Danio rerio prps1a – Ribose-phosphate pyrophosphokinase 1

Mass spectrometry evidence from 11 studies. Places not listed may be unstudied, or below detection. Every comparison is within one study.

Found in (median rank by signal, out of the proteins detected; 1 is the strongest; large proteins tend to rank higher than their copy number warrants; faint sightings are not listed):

embryo | no. 320 of 1500 (3 studies, 43 to 1800)
ventricle | no. 940 of 5000 (1 study)
atrium | no. 990 of 5300 (1 study)
PAC2 cells | no. 1100 of 6400 (1 study)
larval trunk | no. 1500 of 5700 (1 study)
liver | no. 1500 of 5200 (1 study)
larva | no. 800 of 1300 (1 study)
sperm | no. 1600 of 4700 (1 study)
eye | no. 1500 of 2700 (1 study)

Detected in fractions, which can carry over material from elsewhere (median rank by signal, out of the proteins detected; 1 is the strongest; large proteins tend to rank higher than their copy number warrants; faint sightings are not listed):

lens, nucleus | no. 320 of 1500 (1 study)
lens, cortex | no. 370 of 1600 (1 study)